== nmral1 – NmrA-like family domain containing 1 in Xenopus tropicalis ==

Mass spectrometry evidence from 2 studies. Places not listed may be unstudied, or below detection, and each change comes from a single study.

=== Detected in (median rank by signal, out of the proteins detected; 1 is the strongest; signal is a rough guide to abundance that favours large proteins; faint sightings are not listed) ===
- back skin; no. 280 of 2100 (1 study)
- toe tip; no. 560 of 2300 (1 study)
- toe tip with claw; no. 540 of 2100 (1 study)
- embryo; no. 920 of 1900 (1 study)

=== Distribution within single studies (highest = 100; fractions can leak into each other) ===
- back skin 100, toe tip with claw 32, toe tip 32

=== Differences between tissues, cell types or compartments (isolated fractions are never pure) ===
- clawless outer toe tips vs back skin [Xenopus tropicalis]: 3-fold lower (n=3)
- clawed inner toe tips vs back skin [Xenopus tropicalis]: 2.6-fold lower (n=3)